# LDBPK_241420 (Uncharacterized protein) in Leishmania donovani [E9BH05]

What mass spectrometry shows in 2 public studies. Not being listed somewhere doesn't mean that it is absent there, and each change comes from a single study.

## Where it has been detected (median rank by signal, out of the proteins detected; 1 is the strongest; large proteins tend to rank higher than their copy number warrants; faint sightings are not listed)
axenic amastigotes: rank 960 of 2500 (1 study)
cultured cells: rank 2600 of 5600 (1 study)

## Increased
24 h putrescine starvation vs putrescine-supplemented 0 h — Leishmania donovani ornithine decarboxylase deletion (del-odc) promastigotes — 1.4-fold (n=3)
48 h putrescine starvation vs putrescine-supplemented 0 h — Leishmania donovani ornithine decarboxylase deletion (del-odc) promastigotes — 1.3-fold (n=3)